Title: GDSL esterase/lipase At1g71691 (At1g71691) in Arabidopsis thaliana [Q9SF78]

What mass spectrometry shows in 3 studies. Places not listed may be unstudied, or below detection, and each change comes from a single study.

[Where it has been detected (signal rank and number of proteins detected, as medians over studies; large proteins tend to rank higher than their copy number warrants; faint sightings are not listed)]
seed — no. 860 of 7800 (1 study)
dry seed — no. 1400 of 2800 (1 study)

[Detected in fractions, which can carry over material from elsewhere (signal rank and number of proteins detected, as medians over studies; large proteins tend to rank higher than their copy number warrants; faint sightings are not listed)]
seed, polysomes — no. 1700 of 6400 (1 study)

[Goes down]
seeds of Arabidopsis thaliana accession Col-0 | imbibed (48 h) vs after-ripened seeds, monosomal fraction | 7.9-fold (n=3)
seeds of Arabidopsis thaliana accession Cvi-0 | imbibed (48 h) vs after-ripened seeds, monosomal fraction | 3-fold (n=3)